**orf19.9035 (Glutamine-dependent NAD(+) synthetase) in Candida albicans**

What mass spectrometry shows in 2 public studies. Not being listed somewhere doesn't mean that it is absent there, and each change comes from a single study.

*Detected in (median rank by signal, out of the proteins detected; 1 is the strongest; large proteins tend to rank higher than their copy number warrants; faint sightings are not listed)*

- cultured cells  rank 730 of 3300 (1 study)
- bone marrow-derived macrophages (Mus musculus with Candida albicans)  rank 4100 of 9300 (1 study)

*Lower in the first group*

- Spider medium vs YNB minimal medium [Candida albicans SC5314 cells]: 1.7x (n=4)